A0A0D3D7M0 – Protein disulfide-isomerase, Brassica oleracea

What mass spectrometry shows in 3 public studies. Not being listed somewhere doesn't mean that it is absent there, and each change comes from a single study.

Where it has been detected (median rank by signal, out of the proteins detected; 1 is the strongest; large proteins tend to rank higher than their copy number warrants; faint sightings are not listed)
- leaf  #420 of 5200 (1 study)
- fermented cabbage (microbial community with Brassica oleracea)  #290 of 1000 (1 study)

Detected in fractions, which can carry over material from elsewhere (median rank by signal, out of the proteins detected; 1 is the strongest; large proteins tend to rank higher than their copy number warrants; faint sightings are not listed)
- apoplast, extracellular vesicles  #130 of 890 (1 study)